Title: MTSS I-BAR domain containing 1 (MTSS1) in Sus scrofa

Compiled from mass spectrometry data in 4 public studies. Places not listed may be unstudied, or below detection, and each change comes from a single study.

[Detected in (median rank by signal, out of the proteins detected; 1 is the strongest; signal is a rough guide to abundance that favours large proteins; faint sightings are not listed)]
liver [#3500 of 5600 (1 study)]
lung [#4300 of 6100 (1 study)]
anterior pituitary cells [#4500 of 6400 (1 study)]
pancreatic ductal organoids [#5200 of 8300 (1 study)]